# hpcal1 (Hippocalcin-like 1) in Danio rerio

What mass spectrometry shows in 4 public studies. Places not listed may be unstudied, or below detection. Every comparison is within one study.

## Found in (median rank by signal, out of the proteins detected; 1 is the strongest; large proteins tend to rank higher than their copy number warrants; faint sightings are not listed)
  PAC2 cells; no. 1100 of 6400 (1 study)
  larval trunk; no. 1800 of 5700 (1 study)
  eye; no. 1300 of 2700 (1 study)
  atrium; no. 3500 of 5300 (1 study)

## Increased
  day 28 (late stationary phase) vs day 4 (early exponential phase) [zebrafish PAC2 embryonic cell line cultured cells]: 1.6× (n=3)